Gallus gallus PTPRF (Protein-tyrosine-phosphatase)

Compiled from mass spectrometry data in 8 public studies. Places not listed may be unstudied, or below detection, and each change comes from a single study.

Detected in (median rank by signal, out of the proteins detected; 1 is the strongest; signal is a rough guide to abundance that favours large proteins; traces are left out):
- eggshell: rank 61 of 95 (1 study)
- DT40 cells: rank 1000 of 5100 (2 studies, 930 to 1100)
- brain: rank 2600 of 6300 (1 study)
- bursa of Fabricius (Gallus gallus with Reticuloendotheliosis virus): rank 2400 of 5600 (1 study)
- midbrain: rank 3100 of 5800 (1 study)
- liver: rank 3600 of 5300 (1 study)

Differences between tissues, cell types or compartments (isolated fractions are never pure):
- migrasomes (collagen) vs cell body, in Gallus gallus embryo cells: 2.1× higher (n=3)
- migrasomes (trypsin) vs cell body, in Gallus gallus embryo cells: 1.8× higher (n=2)